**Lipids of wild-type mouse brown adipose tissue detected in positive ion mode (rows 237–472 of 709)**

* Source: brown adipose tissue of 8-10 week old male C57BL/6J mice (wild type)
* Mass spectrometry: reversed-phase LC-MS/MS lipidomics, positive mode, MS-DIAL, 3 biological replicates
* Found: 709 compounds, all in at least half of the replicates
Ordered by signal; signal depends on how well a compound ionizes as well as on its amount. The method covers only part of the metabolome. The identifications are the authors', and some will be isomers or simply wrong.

Rank,Name
237,TG 11:0_18:1_18:2
238,SM 42:2;O3
239,PI 38:5
240,TG 18:2_18:2_16:4
241,Cer 18:1;O2/24:0
242,TG 17:1_18:1_20:4
243,PE 18:0_18:1
244,SM 42:3;O2
245,SM 38:1;O2
246,DG 14:0_16:0
247,PI 38:3
248,TG 16:0_18:1_24:1
249,SM 42:1;O2
250,PG 16:0_18:2
251,PC 33:2
252,PE P-16:0/18:1
253,DG 18:1_22:1
254,TG 18:0_18:1_21:1
255,TG 17:1_18:2_18:3
256,TG 16:0_18:0_22:1
257,PC 15:0_18:1
258,PS 38:4
259,PC O-40:9
260,PC O-44:1
261,DG 14:0_18:2
262,TG 15:0_18:2_22:6
263,LPE 16:0
264,LPE O-16:1
265,PE P-16:0/20:5
266,Cer 18:1;O2/23:0
267,TG 17:0_18:1_22:5
268,PC 17:1_18:2
269,PE P-18:0/18:1
270,PI 36:4
271,PC 15:0_18:2
272,PC 42:1
273,TG 18:2_18:2_20:4
274,PE P-18:0/18:2
275,TG O-18:1_16:0_16:0
276,TG 17:1_18:2_22:6
277,PE 38:3
278,CL 36:3_36:3
279,CAR 18:1
280,PE P-18:1/18:1
281,TG 20:1_18:2_22:6
282,TG 24:1_18:2_18:3
283,TG 15:0_16:0_22:6
284,PC 36:6
285,TG O-18:1_16:0_18:1
286,TG 14:0_16:0_17:0
287,PC 34:4
288,PC 31:0
289,CoQ9
290,SM 42:2;O2
291,PC O-36:4
292,PE 16:1_20:4
293,TG 18:2_20:3_22:6
294,CAR 18:2
295,TG 18:2_20:4_22:6
296,TG O-18:1_16:0_18:2
297,PC O-34:2
298,TG 18:2_18:2_22:6
299,TG 17:1_18:2_22:4
300,PC 32:1
301,PC 35:0
302,PC O-32:0
303,NAE 20:4
304,TG 23:0_18:1_18:2
305,TG 15:0_16:0_16:1
306,PS 18:0_22:5
307,PS 38:3
308,NAE 18:3
309,PE P-18:2/22:6
310,TG 19:1_22:1_18:2
311,PE 16:0_20:5
312,SM 43:1;O2
313,Cholesterol
314,HexCer 18:0;O2/24:0;O
315,DG 22:0_18:1
316,TG 18:1_18:1_24:1
317,TG 18:0_18:1_24:1
318,TG 12:0_14:0_18:1
319,PC 34:3
320,TG 18:1_18:2_24:6
321,SM 34:1;O2
322,TG 19:0_20:1_18:2
323,SM 34:0;O2
324,TG O-18:2_16:0_16:0
325,PC 18:1_22:5
326,TG 13:0_18:2_22:6
327,DG 18:0_20:4
328,DG 18:1_22:6
329,PE P-18:1/18:2
330,DG 16:0_22:5
331,PC 34:0
332,TG 10:0_18:2_18:3
333,PE 17:0_22:6
334,PC 41:6
335,TG 18:1_18:3_18:4
336,TG O-20:1_16:0_16:0
337,TG 16:0_18:0_19:0
338,TG 11:0_18:1_18:3
339,TG 18:1_18:2_22:2
340,DG 20:0_18:2
341,PI 36:3
342,PC 38:4
343,TG 8:0_14:0_18:0
344,DG 18:2_22:6
345,PC 38:1
346,CL 34:3_36:4
347,TG 9:0_18:1_18:2
348,CL 34:2_36:4
349,PC 37:1
350,TG 18:2_22:6_22:6
351,PE P-18:0/22:5
352,TG 9:0_16:0_18:2
353,Cer 18:1;O2/22:0
354,PE P-18:1/20:5
355,PC 36:5
356,DG 17:0_18:2
357,BMP 18:1_18:2
358,PC 22:0_18:1
359,TG 13:0_18:2_18:3
360,TG O-16:0_18:1_22:5
361,TG 16:0_19:0_22:5
362,TG 18:1_20:1_22:5
363,TG 16:1_18:2_18:4
364,TG 13:0_18:2_18:2
365,TG 18:0_22:0_18:1
366,LPC 16:1
367,LPE O-18:1
368,SM 41:1;O2
369,TG 24:1_18:2_18:2
370,TG 13:0_14:0_18:1
371,SM 40:2;O2
372,SM 33:1;O2
373,TG 12:0_18:2_20:5
374,PS 18:1_22:6
375,TG 18:0_18:3_18:3
376,TG 16:0_21:0_18:1
377,PE O-40:10
378,LPC 20:3
379,DG 24:1_18:2
380,TG 8:0_17:1_18:2
381,PC 38:5
382,LPC 17:0
383,LPC 15:1
384,DG 16:0_18:3
385,TG 21:0_18:1_18:1
386,SM 41:2;O2
387,PI 34:2
388,PE 38:4
389,TG 18:2_22:5_22:6
390,PC 30:0
391,DG 18:1_24:1
392,PC 40:4
393,DG 19:0_18:1
394,SM 42:1;O3
395,TG O-18:0_18:1_18:2
396,TG 18:1_20:1_24:2
397,DG 18:2_18:3
398,TG O-18:0_16:0_16:0
399,LPC 14:0
400,PC 42:2
401,PE 40:5
402,PE P-17:0/22:6
403,PE 39:7
404,PE P-18:0/20:5
405,CL 36:4_38:5
406,TG O-16:0_16:0_16:0
407,SM 39:1;O2
408,TG O-16:0_18:0_22:5
409,TG O-18:2_18:1_18:1
410,LPE O-18:2
411,CL 36:3_40:8
412,CAR 16:0
413,TG 18:1_22:5_22:6
414,PI 40:6
415,PS 38:6
416,TG 18:2_20:5_22:6
417,SM 40:1;O2
418,TG 18:1_20:1_24:1
419,TG O-16:0_18:2_22:5
420,TG 18:0_22:1_22:6
421,PC 40:5
422,PE P-16:0/22:4
423,SM 34:2;O2
424,PE P-20:0/22:6
425,TG 18:1_22:1_22:6
426,TG 15:1_18:2_18:2
427,PC 37:3
428,PE 16:0_16:1
429,PE 42:7
430,DG 16:1_24:2
431,PI 36:1
432,TG 14:0_15:0_16:0
433,HexCer 42:0;O2
434,NAE 18:0
435,DG 12:0_18:1
436,TG 17:1_17:1_17:1
437,PC 30:1
438,DG 20:1_22:1
439,CL 36:2_36:3
440,LPC 22:5
441,DG 18:0_22:6
442,CAR 18:0
443,TG 9:0_16:0_18:1
444,TG O-18:1_18:1_18:2
445,HexCer 18:1;O2/22:0;O
446,PE 38:5
447,PE 17:0_18:2
448,TG 17:0_17:0_17:0
449,LPC 19:0
450,PI 34:0
451,PE 37:4
452,TG 16:0_23:0_18:1
453,Cer 18:1;O2/16:0
454,TG 14:0_16:0_19:1
455,PC 43:2
456,CL 32:2_36:4
457,BMP 18:2_22:6
458,TG 21:0_18:1_20:1
459,DG 18:2_20:2
460,SM 36:0;O2
461,PC 41:1
462,TG O-16:2_16:0_16:0
463,LPC 20:5
464,TG 15:0_18:2_18:2
465,DG 18:1_22:5
466,TG 18:1_18:2_26:2
467,BMP 18:1_18:3
468,HexCer 18:1;O2/23:0
469,DG 15:0_18:1
470,HexCer 18:1;O2/24:1
471,PE 40:7
472,DG 12:0_18:2